DNA polymerase III subunit alpha (BT_2230) in Bacteroides thetaiotaomicron

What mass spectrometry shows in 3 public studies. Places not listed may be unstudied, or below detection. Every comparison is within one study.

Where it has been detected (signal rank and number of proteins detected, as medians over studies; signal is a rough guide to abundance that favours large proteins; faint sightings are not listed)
  cultured cells  rank 1400 of 2100 (2 studies, 1400 to 1500)

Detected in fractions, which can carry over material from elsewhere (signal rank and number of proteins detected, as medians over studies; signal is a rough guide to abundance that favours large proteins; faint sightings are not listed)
  cultured cells, membranes  rank 760 of 3200 (1 study)

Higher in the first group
  whole cells of Bacteroides thetaiotaomicron VPI-5482; ppGpp0 in rokA deletion vs rokA deletion alone: 1.6× (n=5)

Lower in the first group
  Bacteroides thetaiotaomicron grown anaerobically in mGAM medium; co-culture with Agathobacter rectalis vs mono-culture: 1.6× (n=4)
  whole cells of Bacteroides thetaiotaomicron VPI-5482; BT1221 (G6PDH) deletion vs wild type: 1.5× (n=6)